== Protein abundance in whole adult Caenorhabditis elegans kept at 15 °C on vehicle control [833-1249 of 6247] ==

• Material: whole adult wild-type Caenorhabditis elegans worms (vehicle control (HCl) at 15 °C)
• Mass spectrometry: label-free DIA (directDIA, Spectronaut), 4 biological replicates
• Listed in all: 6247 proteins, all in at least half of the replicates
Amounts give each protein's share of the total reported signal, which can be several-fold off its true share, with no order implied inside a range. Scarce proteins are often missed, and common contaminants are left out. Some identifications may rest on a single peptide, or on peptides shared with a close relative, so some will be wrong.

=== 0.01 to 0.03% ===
id	description
aars-2	Alanine--tRNA ligase, cytoplasmic
AC3.5	Aminopeptidase-like protein AC3.5
acl-2	Putative 1-acyl-sn-glycerol-3-phosphate acyltransferase acl-2
acly-1	Probable ATP-citrate synthase
ads-1	Alkyldihydroxyacetonephosphate synthase
air-2	Aurora/IPL1-related protein kinase 2
alx-1	Apoptosis-linked gene 2-interacting protein X 1
app-1	Xaa-Pro aminopeptidase app-1
arf-1	ADP-ribosylation factor 1-like 2
atad-3	ATPase family AAA domain-containing protein 3
B0272.3	Probable 3-hydroxyacyl-CoA dehydrogenase B0272.3
B0350.2a	Trans-sialidase
baf-1	Barrier-to-autointegration factor 1
C01B4.6	Aldose 1-epimerase
C01B4.9a	Major facilitator superfamily (MFS) profile domain-containing protein
C01F6.9a	Small EDRK-rich factor-like N-terminal domain-containing protein
C01G10.8	Activator of Hsp90 ATPase AHSA1-like N-terminal domain-containing protein
C01G6.1a	Aquaporin-9
C02B10.4	RRM domain-containing protein
C06A6.4a	N-acyl-aliphatic-L-amino acid amidohydrolase
C06A6.4b	N-acyl-aliphatic-L-amino acid amidohydrolase
C11D9.1	DH domain-containing protein
C11E4.1	Glutathione peroxidase
C17F4.7	MD-2-related lipid-recognition domain-containing protein
C17H12.13a	N-acetyltransferase domain-containing protein
C18B2.3	
C18B2.5a	G domain-containing protein
C18E9.4	NADH dehydrogenase [ubiquinone] 1 beta subcomplex subunit 3
C23G10.2	RutC family protein C23G10.2
C25A1.4	RRM domain-containing protein
C26H9A.2a	WD repeat and FYVE domain-containing protein 3
C28A5.3	Annexin
C28H8.3	Uncharacterized helicase C28H8.3
C30H6.7a	2-oxoacid dehydrogenase acyltransferase catalytic domain-containing protein
C34F6.8	Isocitrate dehydrogenase
C36A4.4	Probable UDP-N-acetylglucosamine pyrophosphorylase
C36A4.9a	Acetyl-coenzyme A synthetase
C39D10.7	Chitin-binding type-2 domain-containing protein
C39D10.8c	DUF4440 domain-containing protein
C44B7.7	gamma-glutamylcyclotransferase
C46G7.4h	Zasp-like motif domain-containing protein
C47B2.4	Proteasome subunit beta
C47D2.2	Cytidine deaminase
C48B6.2	U3 small nucleolar ribonucleoprotein protein imp3
C52B9.4	Transmembrane protein 87A
C53D5.6	Importin N-terminal domain-containing protein
C53H9.3	30S ribosomal protein S18
C54D10.4	RDS\/peripherin-like protein xRDS35
cah-3	Putative carbonic anhydrase 3
cand-1	Cullin-associated NEDD8-dissociated protein 1
cap-1	F-actin-capping protein subunit alpha
cbd-1	Chitin-binding domain protein cbd-1
cdc-42	Cell division control protein 42 homolog
cdc-48.2	Transitional endoplasmic reticulum ATPase homolog 2
chdp-1	Calponin homology domain-containing protein
clik-2	Calponin-like protein clik-2
clu-1	Clustered mitochondria protein homolog
cmd-1	Calmodulin
cnx-1	Calnexin
copb-2	Probable coatomer subunit beta'
cope-1	Coatomer subunit epsilon
cpr-1	Gut-specific cysteine proteinase
cpr-5	Cathepsin B-like cysteine proteinase 5
ctl-1	Catalase-2
ctl-2	Peroxisomal catalase 1
D1025.2	Glycine cleavage system H protein
D1054.15a	WD_REPEATS_REGION domain-containing protein
D2063.3a	Glutaredoxin 3
D2096.2a	PRA1 family protein
dbt-1	Lipoamide acyltransferase component of branched-chain alpha-keto acid dehydrogenase complex, mitochondrial
decr-1.1	Uncharacterized oxidoreductase F53C11.3
der-2	Derlin-2
dhfr-1	Putative dihydrofolate reductase
dhs-21	L-xylulose reductase
dkc-1	Putative H/ACA ribonucleoprotein complex subunit 4
dpm-3	Probable dolichol-phosphate mannosyltransferase subunit 3
drp-1	Dynamin-1-like protein drp-1
egl-45	Eukaryotic translation initiation factor 3 subunit A
eif-3.I	Eukaryotic translation initiation factor 3 subunit I
elo-3	Putative fatty acid elongase 3
emg-1	Ribosomal RNA small subunit methyltransferase nep-1
enpl-1	Endoplasmin homolog
F02E8.3	AP complex subunit sigma
F07C4.7	
F08B6.2	G protein gamma domain-containing protein
F08F3.3	Ammonium transporter AmtB-like domain-containing protein
F08F3.4	NAD-dependent epimerase\/dehydratase domain-containing protein
F09B12.3	Putative phospholipase B-like 2
F09G8.7	Uncharacterized protein F09G8.7
F10G7.8	PCI domain-containing protein
F11E6.4a	TransThyretin-Related family domain
F12E12.11	DeHydrogenases, Short chain
F13G3.10a	Nascent polypeptide-associated complex subunit alpha-like UBA domain-containing protein
F13H10.8a	Small subunit of serine palmitoyltransferase
F13H8.3	Inosine\/uridine-preferring nucleoside hydrolase domain-containing protein
F17E9.4	TransThyretin-Related family domain
F18E2.2	ABC transporter domain-containing protein
F19C7.1	Secreted protein
F20G2.2	DeHydrogenases, Short chain
F21D5.1	Phosphoacetylglucosamine mutase
F21D5.7	Signal recognition particle 54 kDa protein
F22B3.4	glutamine--fructose-6-phosphate transaminase (isomerizing)
F22B8.6a	cystathionine gamma-lyase
F23C8.6	Charged multivesicular body protein 1b
F25E5.1	BTB domain-containing protein
F25G6.8	Signal recognition particle 14 kDa protein
F25H2.4	MPN domain-containing protein
F26H9.5	Probable phosphoserine aminotransferase
F28B4.3	C-type LECtin
F28D1.5	Pathogenesis-related protein 5-like
F28H7.3	Fungal lipase-like domain-containing protein
F29C6.1a	TCTP domain-containing protein
F32D8.12a	FAD-binding PCMH-type domain-containing protein
F33D11.10	RNA helicase
F33D4.7	ER membrane protein complex subunit 6
F35C5.8	C-type lectin domain-containing protein
F35D11.4	CYTH domain-containing protein
F35D11.5	Cytochrome c oxidase assembly factor 3
F36H1.6	10-formyltetrahydrofolate dehydrogenase
F38B2.1e	Intermediate filament protein A
F40A3.3	Phosphatidylethanolamine-binding protein homolog F40A3.3
F40A3.6	
F40F9.6b	Gal_mutarotas_2 domain-containing protein
F40G9.3	E2 ubiquitin-conjugating enzyme
F41E6.2	Ground-like domain-containing protein
F41E7.4	
F41G4.2a	C-CAP\/cofactor C-like domain-containing protein
F42A10.7	MD-2-related lipid-recognition domain-containing protein
F42G8.11	MARVEL domain-containing protein
F42G8.12	Cytochrome b-c1 complex subunit Rieske, mitochondrial
F43E2.5	peptide-methionine (S)-S-oxide reductase
F44E7.4b	Insulin-degrading enzyme
F45H10.1a	Aldehyde dehydrogenase domain-containing protein
F46E10.8	Ubiquitin carboxyl-terminal hydrolase
F49C12.12a	Ribonuclease kappa
F49D11.8	Calponin-homology (CH) domain-containing protein
F49H12.5	Thioredoxin domain-containing protein
F52B11.2	Probable phosphomannomutase
F52B5.2	Protein kinase domain-containing protein
F52E1.14	ZP domain-containing protein
F52H3.7a	Galectin domain-containing protein
F53A2.4	CS domain-containing protein
F53F10.4a	Ras-related protein Rab-2
F54A3.5	MICOS complex subunit Mic10
F54D7.2	
F54F11.2a	Peptidase_M13_N domain-containing protein
F55B11.3	DUF19 domain-containing protein
F55G11.4	CUB-like domain-containing protein
F56B3.5	Enoyl-CoA hydratase domain-containing protein 2, mitochondrial
F58F6.4	AAA+ ATPase domain-containing protein
fat-2	Delta(12) fatty acid desaturase fat-2
fce-1	CAAX prenyl protease 1 homolog
gale-1	UDP-glucose 4-epimerase
garr-1	Probable H/ACA ribonucleoprotein complex subunit 1-like protein
gmpr-1	GMP reductase
goa-1	Guanine nucleotide-binding protein G(o) subunit alpha
gpdh-2	Probable glycerol-3-phosphate dehydrogenase 2
gsk-3	Glycogen synthase kinase-3
gsnl-1	Gelsolin-like protein 1
gspd-1	Glucose-6-phosphate 1-dehydrogenase
H06H21.3	Eukaryotic translation initiation factor 4C
H06O01.1	Protein disulfide-isomerase
H21P03.1	HTH cro\/C1-type domain-containing protein
hda-4	Histone deacetylase 4
hgo-1	Homogentisate 1,2-dioxygenase
hrpa-1	Heterogeneous nuclear ribonucleoprotein A1
hsp-16.2	Heat shock protein hsp-16.2
hsp-16.48	Heat shock protein Hsp-16.48/Hsp-16.49
icd-2	Nascent polypeptide-associated complex subunit alpha
ifa-4	Intermediate filament protein ifa-4
ifd-2	Intermediate filament protein ifd-2
ife-1	Eukaryotic translation initiation factor 4E-1
ilys-6	Invertebrate-type lysozyme 6
ima-3	Importin subunit alpha-3
immt-1	MICOS complex subunit MIC60-1
K01A11.2	
K02D7.1a	Purine nucleoside phosphorylase
K02F2.5	Conserved secreted protein
K02F3.11	RRM domain-containing protein
K02F3.2	Probable calcium-binding mitochondrial carrier K02F3.2
K03A1.2a	LRRCT domain-containing protein
K03E5.2a	
K03H6.2a	Fungal lipase-like domain-containing protein
K04G7.4a	NADH dehydrogenase [ubiquinone] 1 alpha subcomplex subunit 10, mitochondrial
K07A1.2	dUTPase-like domain-containing protein
K07A3.1a	fructose-bisphosphatase
K07E3.4a	formate--tetrahydrofolate ligase
K07E3.7c	Cation-transporting ATPase
K08D10.3a	RRM domain-containing protein
K08E3.5c	UTP--glucose-1-phosphate uridylyltransferase
K08H10.1l	Plant Late Embryo Abundant (LEA) related
K10C2.1	Carboxypeptidase
K10C8.3a	IST1 homolog
K11G9.2	Carboxylic ester hydrolase
K11H12.8a	Growth hormone-inducible transmembrane protein
K11H3.3	Putative tricarboxylate transport protein, mitochondrial
ketn-1	Kettin homolog
kin-2	cAMP-dependent protein kinase regulatory subunit
kin-3	Casein kinase II subunit alpha
kynu-1	Kynureninase
lars-1	Leucine--tRNA ligase
lec-3	32 kDa beta-galactoside-binding lectin lec-3
let-60	Ras protein let-60
let-754	Adenylate kinase
let-92	Serine/threonine-protein phosphatase 2A catalytic subunit
lin-53	Probable histone-binding protein lin-53
lis-1	Lissencephaly-1 homolog
LLC1.2a	DUF19 domain-containing protein
lmn-1	Lamin-1
lsm-4	Probable U6 snRNA-associated Sm-like protein LSm4
M01B12.3	Actin-related protein 2\/3 complex subunit 5
M03F4.7a	EF-hand domain-containing protein
M04F3.1	Replication protein A C-terminal domain-containing protein
M04G12.2	cathepsin X
M05D6.6	
M142.5b	AD domain-containing protein
M57.2a	Geranylgeranyl transferase type-2 subunit alpha
M7.8	N-acetyltransferase domain-containing protein
M88.1	UDP-glucuronosyltransferase
mag-1	Protein mago nashi homolog
mars-1	Methionine--tRNA ligase, cytoplasmic
mboa-7	Membrane-bound acylglycerophosphatidylinositol O-acyltransferase mboa-7
misc-1	Mitochondrial 2-oxoglutarate/malate carrier protein
mmcm-1	Probable methylmalonyl-CoA mutase, mitochondrial
mog-2	Probable U2 small nuclear ribonucleoprotein A'
mrpl-23	Large ribosomal subunit protein uL23m
mrps-14	Small ribosomal subunit protein uS14m
mrps-7	Small ribosomal subunit protein uS7m
msp-10	Major sperm protein 10/36/56/76
mtss-1	Single-stranded DNA-binding protein, mitochondrial
mup-2	Troponin T
myo-1	Myosin-1
myo-2	Myosin-2
myo-3	Myosin-3
ncs-2	Neuronal calcium sensor 2
ndua-5	Probable NADH dehydrogenase [ubiquinone] 1 alpha subcomplex subunit 5
nduf-7	Probable NADH dehydrogenase [ubiquinone] iron-sulfur protein 7, mitochondrial
nduo-1	NADH-ubiquinone oxidoreductase chain 1
ndx-4	Bis(5'-nucleosyl)-tetraphosphatase [asymmetrical]
nhr-42	Nuclear hormone receptor family member nhr-42
nog-1	Nucleolar GTP-binding protein 1
nra-2	Nicalin
nra-4	Nicotinic receptor-associated protein 4
nubp-1	Cytosolic Fe-S cluster assembly factor NUBP1 homolog
nuc-1	Deoxyribonuclease-2
nucl-1	Nucleolin homolog 1
ogdh-2	Probable 2-oxoadipate dehydrogenase complex component E1 homolog
pat-12	Protein pat-12
pat-6	Paralyzed arrest at two-fold protein 6
pcn-1	Proliferating cell nuclear antigen
pfd-4	Probable prefoldin subunit 4
pfd-6	Probable prefoldin subunit 6
pfk-1.1	ATP-dependent 6-phosphofructokinase 1
pgl-3	Guanyl-specific ribonuclease pgl-3
pmt-1	Phosphoethanolamine N-methyltransferase 1
ppm-2	Probable protein phosphatase 2C T23F11.1
pro-3	Protein SDA1 homolog
R01E6.3a	Alpha-carbonic anhydrase domain-containing protein
R02E12.2a	
R03E1.1	WD repeat-containing protein 44
R05D3.6	Putative ATP synthase subunit epsilon, mitochondrial
R05D8.10	
R05F9.12	P-type domain-containing protein
R06F6.9	ACB domain-containing protein
R07H5.2a	Calponin-homology (CH) domain-containing protein
R11H6.4a	Shugoshin_C domain-containing protein
R12C12.1a	Glycine cleavage system P protein
rab-18	Ras-related protein Rab-18
rae-1	mRNA export factor rae-1
rop-1	RNA-binding protein RO60
rpa-1	Probable replication factor A 73 kDa subunit
rpn-12	26S proteasome non-ATPase regulatory subunit 8
rpn-2	26S proteasome non-ATPase regulatory subunit 1
rpn-3	26S proteasome non-ATPase regulatory subunit 3
rpt-2	Probable 26S proteasome regulatory subunit 4
rpt-3	Probable 26S proteasome regulatory subunit 6B
rrsr-1	Ribosome biogenesis regulatory protein homolog
rsks-1	Ribosomal protein S6 kinase beta
rsp-4	Probable splicing factor, arginine/serine-rich 4
sams-3	Probable S-adenosylmethionine synthase 3
sar-1	Small COPII coat GTPase SAR1
sbp-1	Sterol regulatory element binding protein sbp-1
sft-4	Surfeit locus protein 4 homolog
sftb-6	Splicing factor 3B subunit 6-like protein
skpo-1	Peroxidase skpo-1
slc-25a10	Mitochondrial dicarboxylate carrier
snr-5	Probable small nuclear ribonucleoprotein F
spcs-2	Signal peptidase complex subunit 2
srpa-68	Signal recognition particle subunit SRP68
ssp-9	Sperm-specific class P protein 9/11
sto-2	Stomatin-2
sucg-1	Succinate--CoA ligase [GDP-forming] subunit beta, mitochondrial
T01B10.2	
T02D1.8	DUF4440 domain-containing protein
T03F1.11	EF-hand domain-containing protein
T04A8.6	RRM domain-containing protein
T04C10.2a	ENTH domain-containing protein
T04F8.1	Sidoreflexin
T04G9.3	L-type lectin-like domain-containing protein
T04G9.7	DUF148 domain-containing protein
T05H4.5	NADH-cytochrome b5 reductase
T08A9.8	Saposin B-type domain-containing protein
T09B4.8	Alanine--glyoxylate aminotransferase 2, mitochondrial
T11B7.4d	PDZ and LIM domain protein Zasp
T12D8.10	BolA family protein
T13H2.4a	
T19A6.2a	Nucleolar GTP-binding protein 2
T19B4.3a	Adenine phosphoribosyltransferase
T19H12.2	Acidic leucine-rich nuclear phosphoprotein 32-related protein 2
T20H4.3a	proline--tRNA ligase
T21D12.12	BPTI\/Kunitz inhibitor domain-containing protein
T21F4.1	arginase
T22D1.9	26S proteasome non-ATPase regulatory subunit 2
T24A6.20	YitH acetyltransferase (GNAT) domain-containing protein
T24B8.3a	Prothymosin alpha
T24C4.1	Peptidase M16 N-terminal domain-containing protein
T25E12.5	
T26A5.3	Complex I-49kD
T26C12.1	2-hydroxyacyl-CoA lyase 2
T27A1.5a	Amino acid transporter transmembrane domain-containing protein
T27A3.2b	Ubiquitin carboxyl-terminal hydrolase
T27E9.7	ABC transporter domain-containing protein
T28D6.3	Cystatin domain-containing protein
tin-10	Mitochondrial import inner membrane translocase subunit Tim10
tofu-6	Embryonic developmental protein tofu-6
tppp-1	Tubulin polymerization-promoting protein homolog
tsfm-1	Elongation factor Ts, mitochondrial
txdc-9	Thioredoxin domain-containing protein 9
ubc-9	SUMO-conjugating enzyme UBC9
ubh-4	Ubiquitin carboxyl-terminal hydrolase ubh-4
ubl-5	Ubiquitin-like protein 5
ubql-1	Ubiquilin
ubxn-2	UBX domain-containing protein 2
ufd-1	Ubiquitin fusion degradation protein 1 homolog
umps-1	Uridine 5'-monophosphate synthase
unc-78	Actin-interacting protein 1
urm-1	Ubiquitin-related modifier 1 homolog
W01A8.4	NADH dehydrogenase [ubiquinone] 1 beta subcomplex subunit 4
W02A2.2	Fatty-acid and retinol-binding protein 1
W02D3.1	Cytochrome b5 heme-binding domain-containing protein
W03F11.4	WSN domain-containing protein
W04B5.3a	Galectin domain-containing protein
W04C9.2	MICOS complex subunit MIC13
W04E12.8	C-type lectin domain-containing protein
W06A7.3g	Reticulon-like protein
W06H3.3a	CTP synthase
W06H8.1a	Dynamin-type G domain-containing protein
W09D10.3	
W10G11.20	
wdr-12	Ribosome biogenesis protein WDR12 homolog
Y104H12BR.1b	Calponin-homology (CH) domain-containing protein
Y105C5A.8a	DUF19 domain-containing protein
Y110A7A.6a	6-phosphofructo-2-kinase domain-containing protein
Y116A8C.12	ADP-ribosylation factor 6
Y11D7A.10a	NADH dehydrogenase [ubiquinone] 1 alpha subcomplex subunit 4
Y32F6A.5a	Retinoid-inducible serine carboxypeptidase
Y32H12A.3	Dehydrogenase\/reductase SDR family member 1
Y37E3.10a	Eukaryotic translation initiation factor 2 subunit 1
Y39A1A.21	ATP synthase subunit C lysine N-methyltransferase
Y39E4B.1	
Y41C4A.10	Ubiquitin-like domain-containing protein
Y41D4B.16	CUB_2 domain-containing protein
Y43F8C.7	ER membrane protein complex subunit 10
Y47D3A.21	Density-regulated protein homolog
Y47D7A.1	Skp1-related protein
Y48E1B.7	C2H2-type domain-containing protein
Y48G10A.1	S-formylglutathione hydrolase
Y48G8AL.5a	tRNA (cytosine(34)-C(5))-methyltransferase
Y48G9A.3	TOG domain-containing protein
Y51F10.7	MD-2-related lipid-recognition domain-containing protein
Y51H1A.3a	NADH dehydrogenase [ubiquinone] 1 beta subcomplex subunit 8, mitochondrial
Y53F4B.22a	Actin
Y53F4B.31	Glutathione S-Transferase
Y53F4B.33	Glutathione S-Transferase
Y53H1B.2	Slit-like 3 protein
Y54E10A.10	Ribosome production factor 2 homolog
Y54E10BR.6	DNA-directed RNA polymerase II subunit RPB7
Y54F10AM.8	Putative phospholipase B-like 3
Y57A10A.26	GST N-terminal domain-containing protein
Y57G11B.5	DUF19 domain-containing protein
Y60A3A.9	GOLD domain-containing protein
Y62E10A.12a	U6 snRNA-associated Sm-like protein LSm3
Y62E10A.2	Protein kish
Y62H9A.3	Candidate secreted effector protein
Y65B4BL.5a	Long-chain-fatty-acid--CoA ligase
Y66D12A.9a	Proteasome activator complex subunit 3
Y66H1A.2a	Dolichol-phosphate mannosyltransferase subunit 1
Y66H1A.3	39S ribosomal protein L55, mitochondrial
Y67D8C.10a	Calcium-transporting ATPase
Y69E1A.5	Phosphatidylethanolamine-binding protein
Y71F9AL.17	Coatomer subunit alpha
Y71H10B.1a	Cytosolic purine 5'-nucleotidase
Y71H2AM.11	Peptidase M20 dimerisation domain-containing protein
Y71H2AM.2a	Phosphatidylinositol-4,5-bisphosphate 4-phosphatase
Y76A2B.1a	DUF1899 domain-containing protein
Y76A2B.3	Long-chain-fatty-acid--CoA ligase
Y77E11A.6a	DNA-directed RNA polymerase subunit
Y79H2A.6a	Actin-related protein 2\/3 complex subunit
Y82E9BR.15	Elongin-C
ZC416.6a	Peptidase M1 leukotriene A4 hydrolase\/aminopeptidase C-terminal domain-containing protein
ZC434.5	glutamate--tRNA ligase
ZC434.8	Probable arginine kinase ZC434.8
ZC8.4d	
ZK1151.1b	Nesprin-1
ZK1236.5	Uncharacterized protein ZK1236.5
ZK1320.9	Acetyl-CoA hydrolase
ZK1321.4a	PDZ domain-containing protein
ZK228.3	YitH acetyltransferase (GNAT) domain-containing protein
ZK228.4b	N-acetyltransferase domain-containing protein
ZK40.1	Phospholipid\/glycerol acyltransferase domain-containing protein
ZK418.9a	K Homology domain-containing protein
ZK470.5a	
ZK550.6	Probable phytanoyl-CoA dioxygenase
ZK632.4	Probable mannose-6-phosphate isomerase
ZK686.3	Probable dolichyl-diphosphooligosaccharide--protein glycosyltransferase subunit 3
ZK829.7	Enoyl reductase (ER) domain-containing protein
ZK899.2	Acyltransferase 3 domain-containing protein